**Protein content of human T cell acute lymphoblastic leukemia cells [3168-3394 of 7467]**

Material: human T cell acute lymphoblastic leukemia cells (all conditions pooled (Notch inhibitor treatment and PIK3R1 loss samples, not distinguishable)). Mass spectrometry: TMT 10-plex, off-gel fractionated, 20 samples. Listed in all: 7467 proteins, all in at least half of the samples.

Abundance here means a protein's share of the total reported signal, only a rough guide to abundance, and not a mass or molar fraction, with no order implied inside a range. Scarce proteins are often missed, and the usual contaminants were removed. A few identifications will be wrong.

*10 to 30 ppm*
Ribosomal_L2_C domain-containing protein (A0A669KAX9); BRISC complex subunit Abraxas 2 (ABRAXAS2); Acyl-coenzyme A thioesterase 8 (ACOT8); Medium-chain acyl-CoA ligase ACSF2, mitochondrial (ACSF2); Actin-related protein 5 (ACTR5); Adipose-secreted signaling protein (ADISSP); Protein argonaute-1 (AGO1); 1-acyl-sn-glycerol-3-phosphate acyltransferase epsilon (AGPAT5); CD166 antigen (ALCAM); AMP deaminase 3 (AMPD3); Anaphase-promoting complex subunit 1 (ANAPC1); Serine/threonine-protein phosphatase 6 regulatory ankyrin repeat subunit A (ANKRD28); tRNA endonuclease ANKZF1 (ANKZF1); E3 ubiquitin-protein ligase ARIH1 (ARIH1); Armadillo repeat-containing X-linked protein 2 (ARMCX2); ASNSD1 upstream open reading frame protein (ASDURF); Isoaspartyl peptidase/L-asparaginase (ASRGL1); ATPase family AAA domain-containing protein 3B (ATAD3B); Cyclic AMP-dependent transcription factor ATF-7 (ATF7); ATP synthase F(0) complex subunit j, mitochondrial (ATP5MJ); ATP synthase mitochondrial F1 complex assembly factor 1 (ATPAF1); BAG family molecular chaperone regulator 1 (BAG1); BAG family molecular chaperone regulator 5 (BAG5).
B-cell CLL/lymphoma 7 protein family member A (BCL7A); Breakpoint cluster region protein (BCR); BRCA1-associated protein (BRAP); Mitotic checkpoint serine/threonine-protein kinase BUB1 (BUB1); Ashwin (C2orf49); UPF0488 protein C8orf33 (C8orf33); Calcium/calmodulin-dependent protein kinase type IV (CAMK4); Caspase-2 (CASP2); Cyclin-L1 (CCNL1); T-complex protein 1 subunit zeta-2 (CCT6B); ADP-ribosyl cyclase/cyclic ADP-ribose hydrolase 1 (CD38); CD44 antigen (CD44); Ubiquitin-conjugating enzyme E2 R1 (CDC34); CDK5 regulatory subunit-associated protein 2 (CDK5RAP2); CCAAT/enhancer-binding protein beta (CEBPB); Centromere protein Q (CENPQ); Centrosomal protein of 85 kDa (CEP85); Centrin-2 (CETN2); Chromodomain-helicase-DNA-binding protein 1-like (CHD1L); Protein cholesin (CHLSN); Chromatin target of PRMT1 protein (CHTOP); Cytosolic iron-sulfur assembly component 2B (CIAO2B); Cyclin-dependent kinases regulatory subunit 2 (CKS2).
H(+)/Cl(-) exchange transporter 7 (CLCN7); Dual specificity protein kinase CLK3 (CLK3); ATP-dependent Clp protease proteolytic subunit, mitochondrial (CLPP); Cytochrome c oxidase copper chaperone (COX17); Cleavage and polyadenylation specificity factor subunit 4 (CPSF4); Lysosomal protective protein (CTSA); Protein CutA (CUTA); Cytochrome b5 type B (CYB5B); Cytochrome c1, heme protein, mitochondrial (CYC1); Deoxycytidylate deaminase (DCTD); Dynactin subunit 6 (DCTN6); Probable ATP-dependent RNA helicase DDX49 (DDX49); ATP-dependent RNA helicase DDX51 (DDX51); Deoxyribose-phosphate aldolase (DERA); Deoxyguanosine kinase, mitochondrial (DGUOK); Aspartyl aminopeptidase (DNPEP); Protein ecdysoneless homolog (ECD); Endothelin-converting enzyme 1 (ECE1); EH domain-binding protein 1 (EHBP1); Probable RNA-binding protein EIF1AD (EIF1AD); BRCA2-interacting transcriptional repressor EMSY (EMSY); Protein enabled homolog (ENAH); (Bos taurus) similar to apolipoprotein B, partial (ENSEMBL:ENSBTAP00000032840).
Epoxide hydrolase 1 (EPHX1); Erbin (ERBIN); Endoplasmic reticulum-Golgi intermediate compartment protein 3 (ERGIC3); Exosome complex component RRP45 (EXOSC9); F-BAR and double SH3 domains protein 2 (FCHSD2); Formin-binding protein 1-like (FNBP1L); Forkhead box protein K2 (FOXK2); Frataxin, mitochondrial (FXN); FYVE and coiled-coil domain-containing protein 1 (FYCO1); Gem-associated protein 4 (GEMIN4); GDP-L-fucose synthase (GFUS); Golgi integral membrane protein 4 (GOLIM4); GON-4-like protein (GON4L); Glycogen synthase kinase-3 beta (GSK3B); General transcription factor IIH subunit 1 (GTF2H1); General transcription factor 3C polypeptide 3 (GTF3C3); Very-long-chain (3R)-3-hydroxyacyl-CoA dehydratase 2 (HACD2); 2-hydroxyacyl-CoA lyase 1 (HACL1); Hemogen (HEMGN); Protein HGH1 homolog (HGH1); Protein Hikeshi (HIKESHI); 4-hydroxyphenylpyruvate dioxygenase-like protein (HPDL); Heat shock factor protein 1 (HSF1).
Insulin-like growth factor 2 mRNA-binding protein 3 (IGF2BP3); Inhibitor of growth protein 5 (ING5); Phosphatidylinositol 3,4,5-trisphosphate 5-phosphatase 2 (INPPL1); Immunity-related GTPase family Q protein (IRGQ); Integrin alpha-4 (ITGA4); Intersectin-2 (ITSN2); Katanin p80 WD40 repeat-containing subunit B1 (KATNB1); Kinesin light chain 2 (KLC2); Late endosomal/lysosomal adaptor and MAPK and MTOR activator 5 (LAMTOR5); Ligand-dependent nuclear receptor-interacting factor 1 (LRIF1); E3 ubiquitin-protein ligase LRSAM1 (LRSAM1); Mucosa-associated lymphoid tissue lymphoma translocation protein 1 (MALT1); Dual specificity mitogen-activated protein kinase kinase 7 (MAP2K7); Mitogen-activated protein kinase kinase kinase kinase 1 (MAP4K1); Target of rapamycin complex 2 subunit MAPKAP1 (MAPKAP1); Protein max (MAX); Myc-associated zinc finger protein (MAZ); Germinal-center associated nuclear protein (MCM3AP); Mediator of RNA polymerase II transcription subunit 23 (MED23); [F-actin]-monooxygenase MICAL1 (MICAL1); Mitochondrial intermediate peptidase (MIPEP); Corrinoid adenosyltransferase MMAB (MMAB); M-phase phosphoprotein 6 (MPHOSPH6).
Mannose-6-phosphate isomerase (MPI); rRNA methyltransferase 3, mitochondrial (MRM3); Large ribosomal subunit protein bL27m (MRPL27); Large ribosomal subunit protein mL44 (MRPL44); Small ribosomal subunit protein mS25 (MRPS25); Small ribosomal subunit protein mS26 (MRPS26); Myocardin-related transcription factor B (MRTFB); Myeloid differentiation primary response protein MyD88 (MYD88); NAD kinase 2, mitochondrial (NADK2); Negative regulator of P-body association (NBDY); Condensin-2 complex subunit G2 (NCAPG2); Condensin-2 complex subunit H2 (NCAPH2); Nucleoporin NDC1 (NDC1); NADH dehydrogenase [ubiquinone] 1 beta subcomplex subunit 11, mitochondrial (NDUFB11); NADH dehydrogenase [ubiquinone] iron-sulfur protein 4, mitochondrial (NDUFS4); E3 ubiquitin-protein ligase NEDD4 (NEDD4); NIF3-like protein 1 (NIF3L1); Neurolysin, mitochondrial (NLN); Nicotinamide/nicotinic acid mononucleotide adenylyltransferase 1 (NMNAT1); Nucleolar complex protein 4 homolog (NOC4L); Nucleolar MIF4G domain-containing protein 1 (NOM1); Nucleolar protein 9 (NOP9); Ribosyldihydronicotinamide dehydrogenase [quinone] (NQO2).
ORC ubiquitin ligase 1 (OBI1); OCIA domain-containing protein 2 (OCIAD2); Origin recognition complex subunit 6 (ORC6); Prenylcysteine oxidase 1 (PCYOX1); 3-phosphoinositide-dependent protein kinase 1 (PDPK1); Polyhomeotic-like protein 2 (PHC2); Phosphatidylinositol 3-kinase regulatory subunit alpha (PIK3R1); PITH domain-containing protein 1 (PITHD1); GDP-fucose protein O-fucosyltransferase 1 (POFUT1); DNA polymerase epsilon subunit 2 (POLE2); DNA-directed RNA polymerases I and III subunit RPAC1 (POLR1C); DNA-directed RNA polymerases I, II, and III subunit RPABC4 (POLR2K); Peptidyl-prolyl cis-trans isomerase-like 4 (PPIL4); Guanine nucleotide-exchange factor SEC12 (PREB); cAMP-dependent protein kinase catalytic subunit beta (PRKACB); Mitochondrial ribonuclease P catalytic subunit (PRORP); Protein PRRC2B (PRRC2B); Proteasome subunit beta type-10 (PSMB10); Proteasome subunit beta type-4 (PSMB4); Proteasome assembly chaperone 2 (PSMG2); Proteasome assembly chaperone 3 (PSMG3); Protein-tyrosine-phosphatase (PTPN7); Pumilio homolog 2 (PUM2).
Peroxidasin homolog (PXDN); Ras-related protein Rab-9A (RAB9A); Ran-binding protein 9 (RANBP9); RalBP1-associated Eps domain-containing protein 1 (REPS1); Ribosomal oxygenase 2 (RIOX2); RWD domain-containing protein 1 (RWDD1); Protein SAAL1 (SAAL1); Histone deacetylase complex subunit SAP130 (SAP130); Seryl-tRNA synthetase (SARS2); Protein SCO2 homolog, mitochondrial (SCO2); Signal peptidase complex catalytic subunit SEC11C (SEC11C); Selenocysteine insertion sequence-binding protein 2 (SECISBP2); L-selectin (SELL); Histone-lysine N-methyltransferase SETD1A (SETD1A); Spindle and kinetochore-associated protein 3 (SKA3); SLC35A4 upstream open reading frame protein (SLC35A4); Stromal membrane-associated protein 1 (SMAP1); Serine/threonine-protein kinase SMG1 (SMG1); Alpha-synuclein (SNCA); Spindlin interactor and repressor of chromatin-binding protein (SPINDOC); S1 RNA-binding domain-containing protein 1 (SRBD1); Sterol regulatory element-binding protein 1 (SREBF1); Signal transducer and activator of transcription (STAT6).
Serine/threonine-protein kinase 24 (STK24); Striatin-3 (STRN3); Striatin-4 (STRN4); Syntaxin-17 (STX17); Syntaxin-7 (STX7); Syntaxin-binding protein 2 (STXBP2); Synapse-associated protein 1 (SYAP1); Transcription initiation factor TFIID subunit 10 (TAF10); Tapasin (TAPBP); Transcription factor AP-4 (TFAP4); Peroxynitrite isomerase THAP4 (THAP4); Threonine synthase-like 1 (THNSL1); tRNA (guanine(6)-N(2))-methyltransferase THUMP3 (THUMPD3); Tensin-3 (TNS3); Mitochondrial import receptor subunit TOM20 homolog (TOMM20); Mitochondrial import receptor subunit TOM7 homolog (TOMM7); Torsin-1B (TOR1B); Trafficking protein particle complex subunit 12 (TRAPPC12); Zinc finger protein RFP (TRIM27); Multifunctional methyltransferase subunit TRM112-like protein (TRMT112); Thiosulfate:glutathione sulfurtransferase (TSTD1); E3 ubiquitin-protein ligase TTC3 (TTC3); Ubiquitin-associated domain-containing protein 1 (UBAC1).
Ubiquitin-conjugating enzyme E2 E2 (UBE2E2); Ubiquitin-like protein 5 (UBL5); Ufm1-specific protease 2 (UFSP2); Uracil-DNA glycosylase (UNG); RING finger protein unkempt homolog (UNK); Upstream stimulatory factor 1 (USF1); Ubiquitin carboxyl-terminal hydrolase 36 (USP36); Vacuolar protein sorting-associated protein 18 homolog (VPS18); WAS protein family homolog 2 (WASH2P); WD repeat-containing protein 62 (WDR62); Methylosome protein WDR77 (WDR77); Wee1-like protein kinase (WEE1); Zinc finger and BTB domain-containing protein 21 (ZBTB21); Zinc finger CCCH domain-containing protein 7A (ZC3H7A); Zinc finger CCHC-type and RNA-binding motif-containing protein 1 (ZCRB1); Zinc finger X-chromosomal protein (ZFX); Zinc finger protein 148 (ZNF148); Zinc finger protein 318 (ZNF318); Zinc finger protein 644 (ZNF644); Zinc finger ZZ-type and EF-hand domain-containing protein 1 (ZZEF1).